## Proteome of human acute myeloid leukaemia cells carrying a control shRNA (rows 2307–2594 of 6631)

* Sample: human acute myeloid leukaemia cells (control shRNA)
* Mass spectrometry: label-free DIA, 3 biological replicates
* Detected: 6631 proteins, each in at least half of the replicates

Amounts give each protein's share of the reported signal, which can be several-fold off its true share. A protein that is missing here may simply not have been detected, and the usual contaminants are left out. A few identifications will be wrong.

| rank | gene | protein name | abundance (ppm) |
| --- | --- | --- | --- |
| 2307 | LZIC | Protein LZIC | 42 |
| 2308 | CTSS | Cathepsin S | 42 |
| 2309 | LYRM4 | LYR motif-containing protein 4 | 42 |
| 2310 | EDC4 | Enhancer of mRNA-decapping protein 4 | 42 |
| 2311 | CYB5R1 | NADH-cytochrome b5 reductase 1 | 42 |
| 2312 | TRAPPC5 | Trafficking protein particle complex subunit 5 | 42 |
| 2313 | CHMP1B | Charged multivesicular body protein 1b | 42 |
| 2314 | PSPH | Phosphoserine phosphatase | 42 |
| 2315 | IDE | Insulin-degrading enzyme | 41 |
| 2316 | TRAPPC1 | Trafficking protein particle complex subunit 1 | 41 |
| 2317 | VKORC1L1 | Vitamin K epoxide reductase complex subunit 1-like protein 1 | 41 |
| 2318 | KNOP1 | Lysine-rich nucleolar protein 1 | 41 |
| 2319 | HBS1L | HBS1-like protein | 41 |
| 2320 | LAGE3 | EKC/KEOPS complex subunit LAGE3 | 41 |
| 2321 | MYO1C | Unconventional myosin-Ic | 41 |
| 2322 | RAD50 | DNA repair protein RAD50 | 41 |
| 2323 | AQR | RNA helicase aquarius | 41 |
| 2324 | CIAO1 | Probable cytosolic iron-sulfur protein assembly protein CIAO1 | 41 |
| 2325 | PLOD1 | Procollagen-lysine,2-oxoglutarate 5-dioxygenase 1 | 41 |
| 2326 | MMAB | Corrinoid adenosyltransferase MMAB | 41 |
| 2327 | RBM34 | RNA-binding protein 34 | 41 |
| 2328 | RAB39A | Ras-related protein Rab-39A | 41 |
| 2329 | UTP3 | Something about silencing protein 10 | 41 |
| 2330 | HERC1 | Probable E3 ubiquitin-protein ligase HERC1 | 41 |
| 2331 | PRMT9 | Protein arginine N-methyltransferase 9 | 41 |
| 2332 | H3C1/H3-3A/H3-4/… | Histone H3.1 | 41 |
| 2333 | GPATCH11 | G patch domain-containing protein 11 | 41 |
| 2334 | RER1 | Protein RER1 | 41 |
| 2335 | PSME3IP1 | PSME3-interacting protein | 41 |
| 2336 | BUD23 | 18S rRNA (guanine-N(7))-methyltransferase | 41 |
| 2337 | GSK3B | Glycogen synthase kinase-3 beta | 41 |
| 2338 | ARL3 | ADP-ribosylation factor-like protein 3 | 41 |
| 2339 | CFDP1 | Craniofacial development protein 1 | 41 |
| 2340 | MTR | Methionine synthase | 41 |
| 2341 | MOB4 | MOB-like protein phocein | 41 |
| 2342 | COQ7 | NADPH-dependent 3-demethoxyubiquinone 3-hydroxylase, mitochondrial | 41 |
| 2343 | EXOSC10 | Exosome complex component 10 | 41 |
| 2344 | CWF19L1 | CWF19-like protein 1 | 41 |
| 2345 | NUDT9 | ADP-ribose pyrophosphatase, mitochondrial | 41 |
| 2346 | LYPLA2 | Acyl-protein thioesterase 2 | 41 |
| 2347 | DLG1 | Disks large homolog 1 | 41 |
| 2348 | NDUFAF4 | NADH dehydrogenase [ubiquinone] 1 alpha subcomplex assembly factor 4 | 41 |
| 2349 | GRWD1 | Glutamate-rich WD repeat-containing protein 1 | 41 |
| 2350 | PELP1 | Proline-, glutamic acid- and leucine-rich protein 1 | 41 |
| 2351 | NDRG3 | Protein NDRG3 | 41 |
| 2352 | APAF1 | Apoptotic protease-activating factor 1 | 40 |
| 2353 | RTN3 | Reticulon-3 | 40 |
| 2354 | HACD3 | Very-long-chain (3R)-3-hydroxyacyl-CoA dehydratase 3 | 40 |
| 2355 | CDK12 | Cyclin-dependent kinase 12 | 40 |
| 2356 | NSA2 | Ribosome biogenesis protein NSA2 homolog | 40 |
| 2357 | FAM210A | Protein FAM210A | 40 |
| 2358 | PHAX | Phosphorylated adapter RNA export protein | 40 |
| 2359 | NCAPH | Condensin complex subunit 2 | 40 |
| 2360 | HNRNPLL | Heterogeneous nuclear ribonucleoprotein L-like | 40 |
| 2361 | CLPX | ATP-dependent clpX-like chaperone, mitochondrial | 40 |
| 2362 | LAS1L | Ribosomal biogenesis protein LAS1L | 40 |
| 2363 | CUSTOS | Protein CUSTOS | 40 |
| 2364 | CRNKL1 | Crooked neck-like protein 1 | 40 |
| 2365 | DAP | Death-associated protein 1 | 40 |
| 2366 | POLR2B | DNA-directed RNA polymerase II subunit RPB2 | 40 |
| 2367 | PCYOX1L | Prenylcysteine oxidase 1-like | 40 |
| 2368 | LAT2 | Linker for activation of T-cells family member 2 | 40 |
| 2369 | PPP6R1 | Serine/threonine-protein phosphatase 6 regulatory subunit 1 | 40 |
| 2370 | KIFBP | KIF-binding protein | 40 |
| 2371 | VPS16 | Vacuolar protein sorting-associated protein 16 homolog | 40 |
| 2372 | GNAI1 | Guanine nucleotide-binding protein G(i) subunit alpha-1 | 40 |
| 2373 | IWS1 | Protein IWS1 homolog | 40 |
| 2374 | ARFGAP2 | ADP-ribosylation factor GTPase-activating protein 2 | 40 |
| 2375 | EML2 | Echinoderm microtubule-associated protein-like 2 | 40 |
| 2376 | CASP4 | Caspase-4 | 40 |
| 2377 | DCTN3 | Dynactin subunit 3 | 40 |
| 2378 | USP9Y/USP9X | Ubiquitin carboxyl-terminal hydrolase 9Y | 40 |
| 2379 | DERL1 | Derlin-1 | 40 |
| 2380 | SSU72 | RNA polymerase II subunit A C-terminal domain phosphatase SSU72 | 40 |
| 2381 | RAD23B | UV excision repair protein RAD23 homolog B | 40 |
| 2382 | NCK2 | Cytoplasmic protein NCK2 | 40 |
| 2383 | PRIM1 | DNA primase small subunit | 40 |
| 2384 | PC | Pyruvate carboxylase, mitochondrial | 40 |
| 2385 | GNPDA2 | Glucosamine-6-phosphate deaminase 2 | 40 |
| 2386 | GNE | Bifunctional UDP-N-acetylglucosamine 2-epimerase/N-acetylmannosamine kinase | 40 |
| 2387 | Mgu | Uroporphyrinogen-III synthase | 40 |
| 2388 | SCARB2 | Lysosome membrane protein 2 | 40 |
| 2389 | NPEPL1 | Probable aminopeptidase NPEPL1 | 40 |
| 2390 | WDR4 | tRNA (guanine-N(7)-)-methyltransferase non-catalytic subunit WDR4 | 40 |
| 2391 | CCDC88A | Girdin | 40 |
| 2392 | DHCR7 | 7-dehydrocholesterol reductase | 39 |
| 2393 | TKFC | Triokinase/FMN cyclase | 39 |
| 2394 | TMED5 | Transmembrane emp24 domain-containing protein 5 | 39 |
| 2395 | ALKBH3 | Alpha-ketoglutarate-dependent dioxygenase alkB homolog 3 | 39 |
| 2396 | ACSL3 | Fatty acid CoA ligase Acsl3 | 39 |
| 2397 | UBA7 | Ubiquitin-like modifier-activating enzyme 7 | 39 |
| 2398 | ISYNA1 | Inositol-3-phosphate synthase 1 | 39 |
| 2399 | CCDC134 | Coiled-coil domain-containing protein 134 | 39 |
| 2400 | SMARCC1 | SWI/SNF complex subunit SMARCC1 | 39 |
| 2401 | BCL2 | Apoptosis regulator Bcl-2 | 39 |
| 2402 | CTR9 | RNA polymerase-associated protein CTR9 homolog | 39 |
| 2403 | NOL6 | Nucleolar protein 6 | 39 |
| 2404 | ERC1 | ELKS/Rab6-interacting/CAST family member 1 | 39 |
| 2405 | SRGN | Serglycin | 39 |
| 2406 | BNIP1 | Vesicle transport protein SEC20 | 39 |
| 2407 | IMP4 | U3 small nucleolar ribonucleoprotein protein IMP4 | 39 |
| 2408 | IBA57 | Iron-sulfur cluster assembly factor IBA57, mitochondrial | 39 |
| 2409 | RBPJ | Recombining binding protein suppressor of hairless | 39 |
| 2410 | WDHD1 | WD repeat and HMG-box DNA-binding protein 1 | 39 |
| 2411 | FOXRED1 | FAD-dependent oxidoreductase domain-containing protein 1 | 39 |
| 2412 | CDKN2AIP | CDKN2A-interacting protein | 39 |
| 2413 | UTP14A | U3 small nucleolar RNA-associated protein 14 homolog A | 39 |
| 2414 | BPNT2 | Golgi-resident adenosine 3',5'-bisphosphate 3'-phosphatase | 39 |
| 2415 | PREB | Guanine nucleotide-exchange factor SEC12 | 39 |
| 2416 | HSD17B8 | (3R)-3-hydroxyacyl-CoA dehydrogenase | 39 |
| 2417 | PLXNB2 | Plexin-B2 | 39 |
| 2418 | NEMF | Ribosome quality control complex subunit NEMF | 39 |
| 2419 | MRPS14 | Small ribosomal subunit protein uS14m | 39 |
| 2420 | MAPKAPK2 | MAP kinase-activated protein kinase 2 | 39 |
| 2421 | IMMT | MICOS complex subunit MIC60 | 39 |
| 2422 | ETFDH | Electron transfer flavoprotein-ubiquinone oxidoreductase, mitochondrial | 39 |
| 2423 | COQ8A | Atypical kinase COQ8A, mitochondrial | 39 |
| 2424 | RBM12B | RNA-binding protein 12B | 39 |
| 2425 | MICAL3 | [F-actin]-monooxygenase MICAL3 | 39 |
| 2426 | ZNF598 | E3 ubiquitin-protein ligase ZNF598 | 39 |
| 2427 | AK6 | Adenylate kinase isoenzyme 6 | 39 |
| 2428 | DAP3 | Small ribosomal subunit protein mS29 | 39 |
| 2429 | SH3GLB1 | Endophilin-B1 | 39 |
| 2430 | TMEM30A | Cell cycle control protein 50A | 39 |
| 2431 | DNTTIP2 | Deoxynucleotidyltransferase terminal-interacting protein 2 | 39 |
| 2432 | NUP88 | Nuclear pore complex protein Nup88 | 39 |
| 2433 | RGS10 | Regulator of G-protein signaling 10 | 39 |
| 2434 | RCL1 | RNA 3'-terminal phosphate cyclase-like protein | 39 |
| 2435 | XAB2 | Pre-mRNA-splicing factor SYF1 | 38 |
| 2436 | GRIPAP1 | GRIP1-associated protein 1 | 38 |
| 2437 | PTPN12 | Tyrosine-protein phosphatase non-receptor type 12 | 38 |
| 2438 | PGGT1B | Geranylgeranyl transferase type-1 subunit beta | 38 |
| 2439 | ZYX | Zyxin | 38 |
| 2440 | KRR1 | KRR1 small subunit processome component homolog | 38 |
| 2441 | GOLT1B | Vesicle transport protein GOT1B | 38 |
| 2442 | NDUFA6 | NADH dehydrogenase [ubiquinone] 1 alpha subcomplex subunit 6 | 38 |
| 2443 | P3H1 | Prolyl 3-hydroxylase 1 | 38 |
| 2444 | MRPL4 | Large ribosomal subunit protein uL4m | 38 |
| 2445 | GMPPA | Mannose-1-phosphate guanylyltransferase regulatory subunit alpha | 38 |
| 2446 | ISG15 | Ubiquitin-like protein ISG15 | 38 |
| 2447 | MCCC1 | Methylcrotonoyl-CoA carboxylase subunit alpha, mitochondrial | 38 |
| 2448 | NRBF2 | Nuclear receptor-binding factor 2 | 38 |
| 2449 | KPNA4 | Importin subunit alpha-3 | 38 |
| 2450 | FCF1 | rRNA-processing protein FCF1 homolog | 38 |
| 2451 | PELO | Protein pelota homolog | 38 |
| 2452 | RCSD1 | CapZ-interacting protein | 38 |
| 2453 | RNGTT | mRNA-capping enzyme | 38 |
| 2454 | TBL2 | Transducin beta-like protein 2 | 38 |
| 2455 | PDP1 | [Pyruvate dehydrogenase [acetyl-transferring]]-phosphatase 1, mitochondrial | 38 |
| 2456 | CACTIN | Splicing factor Cactin | 38 |
| 2457 | POLR1D | DNA-directed RNA polymerases I and III subunit RPAC2 | 38 |
| 2458 | WASF2 | Actin-binding protein WASF2 | 38 |
| 2459 | ACAD8 | Isobutyryl-CoA dehydrogenase, mitochondrial | 38 |
| 2460 | UBE3A | Ubiquitin-protein ligase E3A | 38 |
| 2461 | PRKCB | Protein kinase C beta type | 38 |
| 2462 | HTATSF1 | 17S U2 SnRNP complex component HTATSF1 | 38 |
| 2463 | SMYD5 | Protein-lysine N-trimethyltransferase SMYD5 | 38 |
| 2464 | ACOT9 | Acyl-coenzyme A thioesterase 9, mitochondrial | 38 |
| 2465 | PGM3 | Phosphoacetylglucosamine mutase | 38 |
| 2466 | UTRN | Utrophin | 38 |
| 2467 | ACBD3 | Golgi resident protein GCP60 | 38 |
| 2468 | MRPS15 | Small ribosomal subunit protein uS15m | 38 |
| 2469 | ARHGEF11 | Rho guanine nucleotide exchange factor 11 | 38 |
| 2470 | NME4 | Nucleoside diphosphate kinase, mitochondrial | 38 |
| 2471 | BCS1L | Mitochondrial chaperone BCS1 | 37 |
| 2472 | FADD | FAS-associated death domain protein | 37 |
| 2473 | ANLN | Anillin | 37 |
| 2474 | MRPL44 | Large ribosomal subunit protein mL44 | 37 |
| 2475 | ALDH1L1/ALDH1L2 | Cytosolic 10-formyltetrahydrofolate dehydrogenase | 37 |
| 2476 | ABRAXAS2 | BRISC complex subunit Abraxas 2 | 37 |
| 2477 | MRPL48 | Large ribosomal subunit protein mL48 | 37 |
| 2478 | BUD13 | BUD13 homolog | 37 |
| 2479 | SDF2 | Stromal cell-derived factor 2 | 37 |
| 2480 | BDH2 | Dehydrogenase/reductase SDR family member 6 | 37 |
| 2481 | ZDHHC3 | Palmitoyltransferase ZDHHC3 | 37 |
| 2482 | CARM1 | Histone-arginine methyltransferase CARM1 | 37 |
| 2483 | AUP1 | Lipid droplet-regulating VLDL assembly factor AUP1 | 37 |
| 2484 | RBM7 | RNA-binding protein 7 | 37 |
| 2485 | AURKAIP1 | Small ribosomal subunit protein mS38 | 37 |
| 2486 | TMUB1 | Transmembrane and ubiquitin-like domain-containing protein 1 | 37 |
| 2487 | CRACR2A | EF-hand calcium-binding domain-containing protein 4B | 37 |
| 2488 | KRAS | GTPase KRas | 37 |
| 2489 | UBXN7 | UBX domain-containing protein 7 | 37 |
| 2490 | ANAPC1 | Anaphase-promoting complex subunit 1 | 37 |
| 2491 | PAPSS1 | Bifunctional 3'-phosphoadenosine 5'-phosphosulfate synthase 1 | 37 |
| 2492 | DTD1 | D-aminoacyl-tRNA deacylase 1 | 37 |
| 2493 | FRG1 | Protein FRG1 | 37 |
| 2494 | RBM4 | RNA-binding protein 4 | 37 |
| 2495 | DPH6 | Diphthine--ammonia ligase | 37 |
| 2496 | GOT1 | Aspartate aminotransferase, cytoplasmic | 37 |
| 2497 | JPT2 | Jupiter microtubule associated homolog 2 | 37 |
| 2498 | ACOT8 | Acyl-coenzyme A thioesterase 8 | 37 |
| 2499 | UBE2R2 | Ubiquitin-conjugating enzyme E2 R2 | 37 |
| 2500 | WASH3P/WASH2P | Putative WAS protein family homolog 3 | 37 |
| 2501 | PI4KB | Phosphatidylinositol 4-kinase beta | 37 |
| 2502 | PAF1 | RNA polymerase II-associated factor 1 homolog | 36 |
| 2503 | POMK | Protein O-mannose kinase | 36 |
| 2504 | CIAO2B | Cytosolic iron-sulfur assembly component 2B | 36 |
| 2505 | ANO6 | Anoctamin-6 | 36 |
| 2506 | STT3B | Dolichyl-diphosphooligosaccharide--protein glycosyltransferase subunit STT3B | 36 |
| 2507 | GALM | Galactose mutarotase | 36 |
| 2508 | SIPA1L1 | Signal-induced proliferation-associated 1-like protein 1 | 36 |
| 2509 | IFT27 | Intraflagellar transport protein 27 homolog | 36 |
| 2510 | D2HGDH | D-2-hydroxyglutarate dehydrogenase, mitochondrial | 36 |
| 2511 | RELA | Transcription factor p65 | 36 |
| 2512 | CTH | Cystathionine gamma-lyase | 36 |
| 2513 | EML3 | Echinoderm microtubule-associated protein-like 3 | 36 |
| 2514 | NCBP2 | Nuclear cap-binding protein subunit 2 | 36 |
| 2515 | ABR | Active breakpoint cluster region-related protein | 36 |
| 2516 | ALG1 | Chitobiosyldiphosphodolichol beta-mannosyltransferase | 36 |
| 2517 | ZNF326 | DBIRD complex subunit ZNF326 | 36 |
| 2518 | PPHLN1 | Periphilin-1 | 36 |
| 2519 | PALM2AKAP2 | PALM2-AKAP2 fusion protein | 36 |
| 2520 | SUPT6H | Transcription elongation factor SPT6 | 36 |
| 2521 | KDM1A | Lysine-specific histone demethylase 1A | 36 |
| 2522 | NOP10 | H/ACA ribonucleoprotein complex subunit 3 | 36 |
| 2523 | CMSS1 | Protein CMSS1 | 36 |
| 2524 | USP15 | Ubiquitin carboxyl-terminal hydrolase 15 | 36 |
| 2525 | CHMP6 | Charged multivesicular body protein 6 | 36 |
| 2526 | TXLNA | Alpha-taxilin | 36 |
| 2527 | MKRN2 | E3 ubiquitin-protein ligase makorin-2 | 36 |
| 2528 | SLC7A1 | High affinity cationic amino acid transporter 1 | 36 |
| 2529 | DDX51 | ATP-dependent RNA helicase DDX51 | 36 |
| 2530 | BOLA1 | BolA-like protein 1 | 36 |
| 2531 | NUP98 | Nuclear pore complex protein Nup98-Nup96 | 36 |
| 2532 | MRPL12 | Large ribosomal subunit protein bL12m | 36 |
| 2533 | KLHDC4 | Kelch domain-containing protein 4 | 36 |
| 2534 | STAT6 | Signal transducer and activator of transcription 6 | 36 |
| 2535 | PPM1A | Protein phosphatase 1A | 36 |
| 2536 | SPTLC2 | Serine palmitoyltransferase 2 | 36 |
| 2537 | ABT1 | Activator of basal transcription 1 | 36 |
| 2538 | SNIP1 | Smad nuclear-interacting protein 1 | 36 |
| 2539 | ENSA | Alpha-endosulfine | 35 |
| 2540 | SCAF8 | SR-related and CTD-associated factor 8 | 35 |
| 2541 | PIK3R1 | Phosphatidylinositol 3-kinase regulatory subunit alpha | 35 |
| 2542 | MRPL14 | Large ribosomal subunit protein uL14m | 35 |
| 2543 | TBC1D23 | TBC1 domain family member 23 | 35 |
| 2544 | TOMM40 | Mitochondrial import receptor subunit TOM40 homolog | 35 |
| 2545 | CHMP7 | Charged multivesicular body protein 7 | 35 |
| 2546 | PCID2 | PCI domain-containing protein 2 | 35 |
| 2547 | SRPK2 | SRSF protein kinase 2 | 35 |
| 2548 | RFC4 | Replication factor C subunit 4 | 35 |
| 2549 | MOV10 | Helicase MOV-10 | 35 |
| 2550 | RAB32 | Ras-related protein Rab-32 | 35 |
| 2551 | WNK4/WNK1 | Serine/threonine-protein kinase WNK4 | 35 |
| 2552 | DCUN1D1 | DCN1-like protein 1 | 35 |
| 2553 | PRKAA1 | 5'-AMP-activated protein kinase catalytic subunit alpha-1 | 35 |
| 2554 | TIMP3 | Metalloproteinase inhibitor 3 | 35 |
| 2555 | SRP19 | Signal recognition particle 19 kDa protein | 35 |
| 2556 | PCM1 | Pericentriolar material 1 protein | 35 |
| 2557 | SF3B5 | Splicing factor 3B subunit 5 | 35 |
| 2558 | ZNF106 | Zinc finger protein 106 | 35 |
| 2559 | ALKBH8 | tRNA (carboxymethyluridine(34)-5-O)-methyltransferase ALKBH8 | 35 |
| 2560 | WAS | Actin nucleation-promoting factor WAS | 35 |
| 2561 | SURF6 | Surfeit locus protein 6 | 35 |
| 2562 | KPNA1 | Importin subunit alpha-5 | 35 |
| 2563 | MGAT2 | Alpha-1,6-mannosyl-glycoprotein 2-beta-N-acetylglucosaminyltransferase | 35 |
| 2564 | AVL9 | Late secretory pathway protein AVL9 homolog | 35 |
| 2565 | GIPC1 | PDZ domain-containing protein GIPC1 | 35 |
| 2566 | PTP4A2 | Protein tyrosine phosphatase type IVA 2 | 35 |
| 2567 | CTNNA1 | Catenin alpha-1 | 35 |
| 2568 | PSMD10 | 26S proteasome non-ATPase regulatory subunit 10 | 35 |
| 2569 | MLLT1 | Protein ENL | 35 |
| 2570 | PAK1 | Serine/threonine-protein kinase PAK 1 | 35 |
| 2571 | EGLN1 | Egl nine homolog 1 | 35 |
| 2572 | TRMT11 | tRNA (guanine(10)-N(2))-methyltransferase TRMT11 | 35 |
| 2573 | MTX1 | Metaxin-1 | 35 |
| 2574 | DPCD | Protein DPCD | 35 |
| 2575 | CYBC1 | Cytochrome b-245 chaperone 1 | 35 |
| 2576 | OGFRL1 | Opioid growth factor receptor-like protein 1 | 35 |
| 2577 | HEATR1 | HEAT repeat-containing protein 1 | 35 |
| 2578 | IRF8 | Interferon regulatory factor 8 | 35 |
| 2579 | NUDT4 | Diphosphoinositol polyphosphate phosphohydrolase 2 | 35 |
| 2580 | TRAPPC8 | Trafficking protein particle complex subunit 8 | 35 |
| 2581 | SLBP | Histone RNA hairpin-binding protein | 35 |
| 2582 | CIP2A | Protein CIP2A | 35 |
| 2583 | HMBS | Porphobilinogen deaminase | 35 |
| 2584 | MRPS22 | Small ribosomal subunit protein mS22 | 35 |
| 2585 | CD151 | CD151 antigen | 35 |
| 2586 | ATL2 | Atlastin-2 | 35 |
| 2587 | ZC3HAV1 | Zinc finger CCCH-type antiviral protein 1 | 35 |
| 2588 | ZCCHC8 | Zinc finger CCHC domain-containing protein 8 | 35 |
| 2589 | SLC30A1 | Proton-coupled zinc antiporter SLC30A1 | 35 |
| 2590 | DGKZ | Diacylglycerol kinase zeta | 35 |
| 2591 | CC2D1B | Coiled-coil and C2 domain-containing protein 1B | 35 |
| 2592 | HEATR3 | HEAT repeat-containing protein 3 | 35 |
| 2593 | EXOC7 | Exocyst complex component 7 | 35 |
| 2594 | RBM6 | RNA-binding protein 6 | 35 |